== Gallus gallus Transcription elongation factor spt6 (SUPT6H) [E1C1S5] ==

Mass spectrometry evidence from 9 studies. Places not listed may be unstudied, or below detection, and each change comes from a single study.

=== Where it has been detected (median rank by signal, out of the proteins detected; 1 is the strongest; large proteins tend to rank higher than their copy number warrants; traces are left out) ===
- bursa of Fabricius (Gallus gallus with Reticuloendotheliosis virus) — #480 of 5600 (1 study)
- DT40 cells — #790 of 5100 (2 studies, 770 to 810)
- chondrogenic micromass culture — #1700 of 5900 (1 study)
- midbrain — #2100 of 5800 (1 study)
- brain — #2800 of 6300 (1 study)
- liver — #3500 of 5300 (1 study)

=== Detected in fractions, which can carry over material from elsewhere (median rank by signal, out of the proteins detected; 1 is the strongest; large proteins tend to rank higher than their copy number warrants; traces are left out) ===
- cultured cells, chromosome scaffold — #24 of 300 (1 study)
- DT40 cells, chromatin — #380 of 4200 (1 study)

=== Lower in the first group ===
- chondrogenic micromass cultures from chicken embryonic limb bud chondroprogenitor cells | day 15 vs day 1 of chondrogenic culture | 2.1× (n=3)
- chondrogenic micromass cultures from chicken embryonic limb bud chondroprogenitor cells | day 6 vs day 1 of chondrogenic culture | 1.5× (n=3)

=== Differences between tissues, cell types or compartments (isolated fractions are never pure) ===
- Gallus gallus embryo cells | migrasomes (collagen) vs cell body | 2.3× lower (n=3)
- Gallus gallus embryo cells | migrasomes (trypsin) vs cell body | 2.5× lower (n=2)